## LOC100706723 (Alpha-1-antitrypsin homolog) in Oreochromis niloticus

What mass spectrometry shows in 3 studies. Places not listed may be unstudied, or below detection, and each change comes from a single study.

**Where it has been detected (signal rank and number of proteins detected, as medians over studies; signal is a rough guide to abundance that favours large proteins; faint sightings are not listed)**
- kidney — no. 100 of 1100 (1 study)
- sperm — no. 970 of 2700 (1 study)

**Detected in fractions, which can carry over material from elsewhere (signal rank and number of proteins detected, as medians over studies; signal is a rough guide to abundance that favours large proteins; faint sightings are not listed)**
- scales, hot-water extracted gelatin — no. 40 of 300 (1 study)